== PABPC4, Polyadenylate-binding protein, Bos taurus ==

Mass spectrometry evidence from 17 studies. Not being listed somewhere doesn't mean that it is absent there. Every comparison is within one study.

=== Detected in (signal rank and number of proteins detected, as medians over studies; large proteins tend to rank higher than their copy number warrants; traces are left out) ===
• corpus luteum: no. 160 of 1700 (1 study)
• myoblasts: no. 420 of 4800 (1 study)
• testis: no. 600 of 4400 (1 study)
• MDBK cells (Bos taurus with Caprine alphaherpesvirus 1): no. 600 of 3100 (1 study)
• blastocyst: no. 510 of 2200 (2 studies, 440 to 580)
• MDBK cells: no. 660 of 3100 (1 study)
• endometrial epithelial cells: no. 510 of 1700 (1 study)
• submandibular gland: no. 740 of 3100 (1 study)
• cumulus cells: no. 670 of 2100 (1 study)
• granulosa cells: no. 1100 of 4100 (1 study)
• 4-6 cell embryo: no. 740 of 1600 (1 study)
• rumen epithelium: no. 1200 of 3000 (1 study)
• kidney: no. 1700 of 5200 (1 study)
• anterior pituitary: no. 1500 of 3800 (1 study)
• arcuate nucleus: no. 2100 of 4300 (1 study)

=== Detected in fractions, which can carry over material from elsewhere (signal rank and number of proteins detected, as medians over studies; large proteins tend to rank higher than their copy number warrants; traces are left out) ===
• uterine fluid, extracellular vesicles: no. 270 of 1600 (2 studies, 140 to 400)

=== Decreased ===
• pregnancy month >7 vs month 1-2 — corpus luteum of German Fleckvieh dairy cows — 1.6× (n=8)

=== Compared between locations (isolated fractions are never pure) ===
• endometrium vs oviduct — Bos taurus decellularized extracellular matrix — 2× higher (n=10)